# EXOSome (Multiexonuclease complex) component (exos-8), Caenorhabditis elegans [Q95QG7]

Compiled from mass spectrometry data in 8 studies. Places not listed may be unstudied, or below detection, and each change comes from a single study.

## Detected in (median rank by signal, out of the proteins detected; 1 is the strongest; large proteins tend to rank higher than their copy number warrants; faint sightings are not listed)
gonad | #1600 of 2700 (1 study)
whole animal | #2300 of 5500 (2 studies, 2000 to 2500)
whole organism | #2900 of 4500 (2 studies, 2600 to 3200)
young adult | #3500 of 5400 (1 study)
whole body | #3500 of 5200 (2 studies, 3400 to 3600)

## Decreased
ufd-3 mutant vs wild type — whole Caenorhabditis elegans worms — 1.6-fold (n=3)